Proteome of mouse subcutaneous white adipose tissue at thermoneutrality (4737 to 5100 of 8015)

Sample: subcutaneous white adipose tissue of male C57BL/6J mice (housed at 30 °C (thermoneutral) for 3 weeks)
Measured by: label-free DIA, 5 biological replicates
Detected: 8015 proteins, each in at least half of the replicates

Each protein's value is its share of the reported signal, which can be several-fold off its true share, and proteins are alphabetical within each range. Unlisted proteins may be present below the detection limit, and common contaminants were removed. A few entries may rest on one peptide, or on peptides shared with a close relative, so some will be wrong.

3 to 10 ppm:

| gene name | protein |
| --- | --- |
| Abca8a/Abca9 | ABC-type organic anion transporter ABCA8A |
| Abcb11 | Bile salt export pump |
| Abcf2 | ATP-binding cassette sub-family F member 2 |
| Abhd17b | Alpha/beta hydrolase domain-containing protein 17B |
| Abhd4 | (Lyso)-N-acylphosphatidylethanolamine lipase |
| Adam15 | Disintegrin and metalloproteinase domain-containing protein 15 |
| Adcy6 | Adenylate cyclase type 6 |
| Agap3 | Arf-GAP with GTPase, ANK repeat and PH domain-containing protein 3 |
| Amph | Amphiphysin |
| Anapc4 | Anaphase-promoting complex subunit 4 |
| Ankrd17 | Ankyrin repeat domain-containing protein 17 |
| Ankrd46 | Ankyrin repeat domain-containing protein 46 |
| Ap1g2 | AP-1 complex subunit gamma-like 2 |
| Ap3b2/Ap3b1 | AP-3 complex subunit beta-2 |
| Apobr | Apolipoprotein B receptor |
| Arb2a | Cotranscriptional regulator ARB2A |
| Arfgef1 | Brefeldin A-inhibited guanine nucleotide-exchange protein 1 |
| Arhgap10 | Rho GTPase-activating protein 10 |
| Arhgap24 | Rho GTPase-activating protein 24 |
| Arhgap5 | Rho GTPase-activating protein 5 |
| Arid1b | AT-rich interactive domain-containing protein 1B |
| Arl5a/Arl5b | ADP-ribosylation factor-like protein 5A |
| Armc6 | Armadillo repeat-containing protein 6 |
| Armt1 | Damage-control phosphatase ARMT1 |
| Ash2l | Set1/Ash2 histone methyltransferase complex subunit ASH2 |
| Aspscr1 | Tether containing UBX domain for GLUT4 |
| Atad2 | ATPase family AAA domain-containing protein 2 |
| Atg16l1 | Autophagy-related protein 16-1 |
| Atp1b2 | Sodium/potassium-transporting ATPase subunit beta-2 |
| Atp6v0a2/Atp6v0a1 | V-type proton ATPase 116 kDa subunit a 2 |
| Atraid | All-trans retinoic acid-induced differentiation factor |
| Baz1b | Tyrosine-protein kinase BAZ1B |
| Bdh2 | Dehydrogenase/reductase SDR family member 6 |
| Bloc1s5 | Biogenesis of lysosome-related organelles complex 1 subunit 5 |
| Bud13 | BUD13 homolog |
| C1qtnf3 | Complement C1q tumor necrosis factor-related protein 3 |
| C2 | Complement C2 |
| Cacna1s | Voltage-dependent L-type calcium channel subunit alpha-1S |
| Cand2 | Cullin-associated NEDD8-dissociated protein 2 |
| Ccdc12 | Coiled-coil domain-containing protein 12 |
| Ccdc134 | Coiled-coil domain-containing protein 134 |
| Ccdc167 | Coiled-coil domain-containing protein 167 |
| Ccdc50 | Coiled-coil domain-containing protein 50 |
| Ccl21a | C-C motif chemokine 21a |
| Cd247 | T-cell surface glycoprotein CD3 zeta chain |
| Cd99l2 | CD99 antigen-like protein 2 |
| Cdc26 | Anaphase-promoting complex subunit CDC26 |
| Cdc42bpa/Cdc42bpb | Serine/threonine-protein kinase MRCK alpha |
| Cdk6 | Cyclin-dependent kinase 6 |
| Cebpa | CCAAT/enhancer-binding protein alpha |
| Cfap20 | Cilia- and flagella-associated protein 20 |
| Chil3 | Chitinase-like protein 3 |
| Chrne | Acetylcholine receptor subunit epsilon |
| Ciao2b | Cytosolic iron-sulfur assembly component 2B |
| Clcn7 | H(+)/Cl(-) exchange transporter 7 |
| Cln5 | Bis(monoacylglycero)phosphate synthase CLN5 |
| Cmc4 | Cx9C motif-containing protein 4 |
| Cops7b | COP9 signalosome complex subunit 7b |
| Coq8b | Atypical kinase COQ8B, mitochondrial |
| Cox7a2l | Cytochrome c oxidase subunit 7A2-like, mitochondrial |
| Cplx1/Cplx2 | Complexin-1 |
| Cpxm1 | Probable carboxypeptidase X1 |
| Crp | C-reactive protein |
| Csnk1g1/Csnk1g2/Csnk1g3 | Casein kinase I isoform gamma-1 |
| Ctdsp1 | Carboxy-terminal domain RNA polymerase II polypeptide A small phosphatase 1 |
| Ctsk | Cathepsin K |
| Cyth4 | Cytohesin-4 |
| Dars2 | Aspartate--tRNA ligase, mitochondrial |
| Dcdc2 | Doublecortin domain-containing protein 2 |
| Dcun1d2/Dcun1d1 | DCN1-like protein 2 |
| Dcun1d3 | DCN1-like protein 3 |
| Ddx18 | ATP-dependent RNA helicase DDX18 |
| Ddx47 | Probable ATP-dependent RNA helicase DDX47 |
| Dhrs3 | Short-chain dehydrogenase/reductase 3 |
| Dhx30 | ATP-dependent RNA helicase DHX30 |
| Dixdc1 | Dixin |
| Dmac1 | Distal membrane-arm assembly complex protein 1 |
| Dnajb6/Dnajb2 | DnaJ homolog subfamily B member 6 |
| Dnlz | DNL-type zinc finger protein |
| Ebf1 | Transcription factor COE1 |
| Elmod2 | ELMO domain-containing protein 2 |
| Elovl5 | Very long chain fatty acid elongase 5 |
| Emsy | BRCA2-interacting transcriptional repressor EMSY |
| Enah | Protein enabled homolog |
| Enpp2 | Autotaxin |
| Erg28 | Ergosterol biosynthetic protein 28 homolog |
| Eri3 | ERI1 exoribonuclease 3 |
| Exosc10 | Exosome complex component 10 |
| Fam13a | Protein FAM13A |
| Fam91a1 | Protein FAM91A1 |
| Fap | Prolyl endopeptidase FAP |
| Fbp2 | Fructose-1,6-bisphosphatase isozyme 2 |
| Fbxl15 | F-box/LRR-repeat protein 15 |
| Fbxl20 | F-box/LRR-repeat protein 20 |
| Fbxo3 | F-box only protein 3 |
| Fcsk | L-fucose kinase |
| Fgf1 | Fibroblast growth factor 1 |
| Fgfr1 | Fibroblast growth factor receptor 1 |
| Fgl2 | Fibroleukin |
| Fig4 | Polyphosphoinositide phosphatase |
| Fitm1 | Fat storage-inducing transmembrane protein 1 |
| Focad | Focadhesin |
| Frg1 | Protein FRG1 |
| Frk | Tyrosine-protein kinase FRK |
| Fyn/Yes1 | Tyrosine-protein kinase Fyn |
| G6pc3 | Glucose-6-phosphatase 3 |
| Galc | Galactocerebrosidase |
| Galnt1 | Polypeptide N-acetylgalactosaminyltransferase 1 |
| Galnt18 | Polypeptide N-acetylgalactosaminyltransferase 18 |
| Galt | Galactose-1-phosphate uridylyltransferase |
| Gapdhs | Glyceraldehyde-3-phosphate dehydrogenase, testis-specific |
| Gbp5 | Guanylate-binding protein 5 |
| Gdpgp1 | GDP-D-glucose phosphorylase 1 |
| Get1 | Guided entry of tail-anchored proteins factor 1 |
| Gla | Alpha-galactosidase A |
| Gm4952 | Glycine N-acyltransferase-like protein |
| Golga4 | Golgin subfamily A member 4 |
| Golph3l | Golgi phosphoprotein 3-like |
| Gpalpp1 | GPALPP motifs-containing protein 1 |
| Gpc1 | Glypican-1 |
| Gpn1 | GPN-loop GTPase 1 |
| Gpr107 | Protein GPR107 |
| Gtf2b | Transcription initiation factor IIB |
| Gtpbp4 | GTP-binding protein 4 |
| Gys2 | Glycogen [starch] synthase, liver |
| Hal | Histidine ammonia-lyase |
| Hax1 | HCLS1-associated protein X-1 |
| Hbs1l | HBS1-like protein |
| Hdac2 | Histone deacetylase 2 |
| Hdac6 | Protein deacetylase HDAC6 |
| Hdgfl2 | Hepatoma-derived growth factor-related protein 2 |
| Heg1 | Protein HEG homolog 1 |
| Hemk2 | Methyltransferase HEMK2 |
| Homer3 | Homer protein homolog 3 |
| Hsd17b7 | 3-keto-steroid reductase/17-beta-hydroxysteroid dehydrogenase 7 |
| Hspb7 | Heat shock protein beta-7 |
| Ifi203/Ifi204/Pyhin1 | Interferon-activable protein 203 |
| Igf2bp2 | Insulin-like growth factor 2 mRNA-binding protein 2 |
| Il2rg | Cytokine receptor common subunit gamma |
| IntS13 | Integrator complex subunit 13 |
| Ints3 | Integrator complex subunit 3 |
| Ipo8/Ipo7 | Importin-8 |
| Isy1 | Pre-mRNA-splicing factor ISY1 homolog |
| Itpk1 | Inositol-tetrakisphosphate 1-kinase |
| Itpr3 | Inositol 1,4,5-trisphosphate-gated calcium channel ITPR3 |
| Jph1 | Junctophilin-1 |
| Kdelr1/Kdelr2 | ER lumen protein-retaining receptor 1 |
| Kdm5a | Lysine-specific demethylase 5A |
| Khk | Ketohexokinase |
| Kifbp | KIF-binding protein |
| Klhl9 | Kelch-like protein 9 |
| Larp4 | La-related protein 4 |
| Lgals8 | Galectin-8 |
| Lias | Lipoyl synthase, mitochondrial |
| Lipt2 | Octanoyl-[acyl-carrier-protein]:protein N-octanoyltransferase LIPT2, mitochondrial |
| Lrch1 | Leucine-rich repeat and calponin homology domain-containing protein 1 |
| Lrch3 | DISP complex protein LRCH3 |
| Mapk11 | Mitogen-activated protein kinase 11 |
| Mark3 | MAP/microtubule affinity-regulating kinase 3 |
| Mblac2 | Acyl-coenzyme A thioesterase MBLAC2 |
| Mcl1 | Induced myeloid leukemia cell differentiation protein Mcl-1 homolog |
| Mcm3 | DNA replication licensing factor MCM3 |
| Mettl3 | N(6)-adenosine-methyltransferase catalytic subunit METTL3 |
| Mettl9 | Protein-L-histidine N-pros-methyltransferase |
| Mff | Mitochondrial fission factor |
| Mga | MAX gene-associated protein |
| Minpp1 | Multiple inositol polyphosphate phosphatase 1 |
| Mios | GATOR2 complex protein MIOS |
| Mlf1 | Myeloid leukemia factor 1 |
| Mmp3 | Stromelysin-1 |
| Mmrn2 | Multimerin-2 |
| Mocos | Molybdenum cofactor sulfurase |
| Mospd1 | Motile sperm domain-containing protein 1 |
| Mrpl14 | Large ribosomal subunit protein uL14m |
| Mrpl42 | Large ribosomal subunit protein mL42 |
| Mrpl55 | Large ribosomal subunit protein mL55 |
| Mrps24 | Small ribosomal subunit protein uS3m |
| Msr1 | Macrophage scavenger receptor types I and II |
| Mstn | Growth/differentiation factor 8 |
| Mtfp1 | Mitochondrial fission process protein 1 |
| Mtm1 | Myotubularin |
| Mtmr6 | Phosphatidylinositol-3,5-bisphosphate 3-phosphatase MTMR6 |
| Mtus1 | Microtubule-associated tumor suppressor 1 homolog |
| Mul1 | Mitochondrial ubiquitin ligase activator of NFKB 1 |
| Mxra7 | Matrix-remodeling-associated protein 7 |
| Mycbp2 | E3 ubiquitin-protein ligase MYCBP2 |
| Myl4 | Myosin light chain 4 |
| Naa10 | N-alpha-acetyltransferase 10 |
| Nbea/Lrba | Neurobeachin |
| Ncald | Neurocalcin-delta |
| Ncdn | Neurochondrin |
| Ncf1 | Neutrophil cytosol factor 1 |
| Ncor2 | Nuclear receptor corepressor 2 |
| Nectin2 | Nectin-2 |
| Nedd9 | Enhancer of filamentation 1 |
| Nemf | Ribosome quality control complex subunit NEMF |
| Nfkbia | NF-kappa-B inhibitor alpha |
| Nop14 | Nucleolar protein 14 |
| Nosip | Nitric oxide synthase-interacting protein |
| Nr2c2ap | Nuclear receptor 2C2-associated protein |
| Ntpcr | Cancer-related nucleoside-triphosphatase homolog |
| Nubp1 | Cytosolic Fe-S cluster assembly factor NUBP1 |
| Nudcd1 | NudC domain-containing protein 1 |
| Nvl | Nuclear valosin-containing protein-like |
| Ovca2 | Esterase OVCA2 |
| P01660 | Ig kappa chain V-III region PC 3741/TEPC 111 |
| P01786 | Ig heavy chain V region MOPC 47A |
| P01787 | Ig heavy chain V regions TEPC 15/S107/HPCM1/HPCM2/HPCM3 |
| P03976 | Ig kappa chain V-II region 17S29.1 |
| P2rx1 | P2X purinoceptor 1 |
| Pacsin1/Pacsin2 | Protein kinase C and casein kinase substrate in neurons protein 1 |
| Padi4 | Protein-arginine deiminase type-4 |
| Pag1 | Phosphoprotein associated with glycosphingolipid-enriched microdomains 1 |
| Parvg | Gamma-parvin |
| Pax5 | Paired box protein Pax-5 |
| Pbld2/Pbld1 | Phenazine biosynthesis-like domain-containing protein 2 |
| Pde3a | cGMP-inhibited 3',5'-cyclic phosphodiesterase 3A |
| Pdk3 | [Pyruvate dehydrogenase (acetyl-transferring)] kinase isozyme 3, mitochondrial |
| Pex11a | Peroxisomal membrane protein 11A |
| Pex6 | Peroxisomal ATPase PEX6 |
| Phlda3 | Pleckstrin homology-like domain family A member 3 |
| Phykpl | 5-phosphohydroxy-L-lysine phospho-lyase |
| Pid1 | PTB-containing, cubilin and LRP1-interacting protein |
| Pih1d1 | PIH1 domain-containing protein 1 |
| Pik3r4 | Phosphoinositide 3-kinase regulatory subunit 4 |
| Pla2g6 | 85/88 kDa calcium-independent phospholipase A2 |
| Plcg2 | 1-phosphatidylinositol 4,5-bisphosphate phosphodiesterase gamma-2 |
| Plpp1 | Phospholipid phosphatase 1 |
| Plxna1 | Plexin-A1 |
| Plxnd1 | Plexin-D1 |
| Pm20d1 | N-fatty-acyl-amino acid synthase/hydrolase PM20D1 |
| Pnn | Pinin |
| Poglut2 | Protein O-glucosyltransferase 2 |
| Pole3 | DNA polymerase epsilon subunit 3 |
| Polr2l | DNA-directed RNA polymerases I, II, and III subunit RPABC5 |
| Polr2m | DNA-directed RNA polymerase II subunit GRINL1A |
| Ppat | Amidophosphoribosyltransferase |
| Ppip5k1 | Inositol hexakisphosphate and diphosphoinositol-pentakisphosphate kinase 1 |
| Ppp2r5b | Serine/threonine-protein phosphatase 2A 56 kDa regulatory subunit beta isoform |
| Prkab2 | 5'-AMP-activated protein kinase subunit beta-2 |
| Prkag2 | 5'-AMP-activated protein kinase subunit gamma-2 |
| Prpf39 | Pre-mRNA-processing factor 39 |
| Psmg2 | Proteasome assembly chaperone 2 |
| Ptdss2 | Phosphatidylserine synthase 2 |
| Ptprcap | Protein tyrosine phosphatase receptor type C-associated protein |
| Pum2/Pum1 | Pumilio homolog 2 |
| Rab30 | Ras-related protein Rab-30 |
| Rab6b | Ras-related protein Rab-6B |
| Rabep1 | Rab GTPase-binding effector protein 1 |
| Rad50 | DNA repair protein RAD50 |
| Rai14 | Ankycorbin |
| Ralgapa2 | Ral GTPase-activating protein subunit alpha-2 |
| Ramac | RNA guanine-N7 methyltransferase activating subunit |
| Ranbp10 | Ran-binding protein 10 |
| Rasa2/Rasa3 | Ras GTPase-activating protein 2 |
| Rbm22 | Pre-mRNA-splicing factor RBM22 |
| Rbpj | Recombining binding protein suppressor of hairless |
| Rfc2 | Replication factor C subunit 2 |
| Rfx1 | MHC class II regulatory factor RFX1 |
| Rilpl2/Rilpl1 | RILP-like protein 2 |
| Rint1 | RAD50-interacting protein 1 |
| Rmdn2 | Regulator of microtubule dynamics protein 2 |
| Rnf123 | E3 ubiquitin-protein ligase RNF123 |
| Rnf14 | E3 ubiquitin-protein ligase RNF14 |
| Rpap3 | RNA polymerase II-associated protein 3 |
| Rpl22l1 | Ribosomal protein eL22-like 1 |
| Rps6ka4 | Ribosomal protein S6 kinase alpha-4 |
| Rps6ka5 | Ribosomal protein S6 kinase alpha-5 |
| Rps6kb2 | Ribosomal protein S6 kinase beta-2 |
| Rptor | Regulatory-associated protein of mTOR |
| Rtn1 | Reticulon-1 |
| Sanbr | SANT and BTB domain regulator of class switch recombination |
| Sap30bp | SAP30-binding protein |
| Sbf1 | Myotubularin-related protein 5 |
| Sc5d | Lathosterol oxidase |
| Scaf4 | SR-related and CTD-associated factor 4 |
| Scaf8/Scaf4 | SR-related and CTD-associated factor 8 |
| Sdc4 | Syndecan-4 |
| Sdhaf2 | Succinate dehydrogenase assembly factor 2, mitochondrial |
| Sec24a | Protein transport protein Sec24A |
| Septin1 | Septin-1 |
| Sh2b1 | SH2B adapter protein 1 |
| Slc25a32 | Solute carrier family 25 member 32 |
| Slc26a11 | Sodium-independent sulfate anion transporter |
| Slc26a3 | Chloride anion exchanger |
| Slc30a9 | Proton-coupled zinc antiporter SLC30A9, mitochondrial |
| Slc41a3 | Solute carrier family 41 member 3 |
| Slc46a1 | Proton-coupled folate transporter |
| Slc4a4 | Electrogenic sodium bicarbonate cotransporter 1 |
| Slc8a2 | Sodium/calcium exchanger 2 |
| Smarca4/Smarca2 | SWI/SNF-related matrix-associated actin-dependent regulator of chromatin subfamily A member 4 |
| Smpdl3b | Acid sphingomyelinase-like phosphodiesterase 3b |
| Spns1 | Protein spinster homolog 1 |
| Sppl2a | Signal peptide peptidase-like 2A |
| Sptlc1 | Serine palmitoyltransferase 1 |
| Srbd1 | S1 RNA-binding domain-containing protein 1 |
| Srek1 | Splicing regulatory glutamine/lysine-rich protein 1 |
| Srpk1 | SRSF protein kinase 1 |
| Stard5 | StAR-related lipid transfer protein 5 |
| Stk38l/Stk38 | Serine/threonine-protein kinase 38-like |
| Strbp/Ilf3 | Spermatid perinuclear RNA-binding protein |
| Stxbp5 | Syntaxin-binding protein 5 |
| Sugp1 | SURP and G-patch domain-containing protein 1 |
| Sumo3 | Small ubiquitin-related modifier 3 |
| Syn2 | Synapsin-2 |
| Tbc1d2b | TBC1 domain family member 2B |
| Tbk1 | Serine/threonine-protein kinase TBK1 |
| Tcap | Telethonin |
| Tes | Testin |
| Tet1 | Methylcytosine dioxygenase TET1 |
| Themis2 | Protein THEMIS2 |
| Thoc3 | THO complex subunit 3 |
| Timd4 | T-cell immunoglobulin and mucin domain-containing protein 4 |
| Tlr9 | Toll-like receptor 9 |
| Tmed3 | Transmembrane emp24 domain-containing protein 3 |
| Tmem177 | Transmembrane protein 177 |
| Tmem201 | Transmembrane protein 201 |
| Tmem254 | Transmembrane protein 254 |
| Tmem263 | Transmembrane protein 263 |
| Tmem53 | Transmembrane protein 53 |
| Tmem63a | Mechanosensitive cation channel TMEM63A |
| Tmem70 | Transmembrane protein 70, mitochondrial |
| Tmem88 | Transmembrane protein 88 |
| Top3b | DNA topoisomerase 3-beta-1 |
| Tp53bp1 | TP53-binding protein 1 |
| Trappc10 | Trafficking protein particle complex subunit 10 |
| Trex1 | Three-prime repair exonuclease 1 |
| Trim12a | Tripartite motif-containing protein 12A |
| Trim3 | Tripartite motif-containing protein 3 |
| Trim65 | E3 ubiquitin-protein ligase TRIM65 |
| Trmt1 | tRNA (guanine(26)-N(2))-dimethyltransferase |
| Trmt2a | tRNA (uracil-5-)-methyltransferase homolog A |
| Tspan15 | Tetraspanin-15 |
| Tspan9 | Tetraspanin-9 |
| Tssc4 | U5 small nuclear ribonucleoprotein TSSC4 |
| Ttl | Tubulin--tyrosine ligase |
| Tubgcp3 | Gamma-tubulin complex component 3 |
| Tusc3 | Dolichyl-diphosphooligosaccharide--protein glycosyltransferase subunit TUSC3 |
| Txnrd3 | Thioredoxin reductase 3 |
| Ube2d1 | Ubiquitin-conjugating enzyme E2 D1 |
| Ube2f | NEDD8-conjugating enzyme UBE2F |
| Ube2g2 | Ubiquitin-conjugating enzyme E2 G2 |
| Ubtd2 | Ubiquitin domain-containing protein 2 |
| Ulk4 | Serine/threonine-protein kinase ULK4 |
| Uqcc2 | Ubiquinol-cytochrome c reductase complex assembly factor 2 |
| Use1 | Vesicle transport protein USE1 |
| Usp34 | Ubiquitin carboxyl-terminal hydrolase 34 |
| Usp8 | Ubiquitin carboxyl-terminal hydrolase 8 |
| Vamp2 | Vesicle-associated membrane protein 2 |
| Vars2 | Valine--tRNA ligase, mitochondrial |
| Vps50 | Syndetin |
| Vps53 | Vacuolar protein sorting-associated protein 53 homolog |
| Washc1 | WASH complex subunit 1 |
| Wdfy4 | WD repeat- and FYVE domain-containing protein 4 |
| Wdr18 | WD repeat-containing protein 18 |
| Wipi1 | WD repeat domain phosphoinositide-interacting protein 1 |
| Wipi2 | WD repeat domain phosphoinositide-interacting protein 2 |
| Zc3h13 | Zinc finger CCCH domain-containing protein 13 |
| Zc3h14 | Zinc finger CCCH domain-containing protein 14 |
| Zfpl1 | Zinc finger protein-like 1 |
| Zhx2 | Zinc fingers and homeoboxes protein 2 |
| Znf185 | Zinc finger protein 185 |
| Znf592 | Zinc finger protein 592 |
| Znrd2 | Protein ZNRD2 |